**Os02g0800000 Os02g0800000 protein in Oryza sativa**

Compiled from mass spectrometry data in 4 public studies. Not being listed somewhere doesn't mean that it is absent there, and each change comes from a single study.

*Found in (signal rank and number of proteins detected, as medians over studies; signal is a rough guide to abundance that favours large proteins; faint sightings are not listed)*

• shoot: #1100 of 4300 (1 study)
• shoot (Oryza sativa with Rhizoctonia solani): #1400 of 4300 (1 study)
• leaf: #3200 of 8200 (2 studies, 3000 to 3300)
• seedling: #2800 of 4200 (1 study)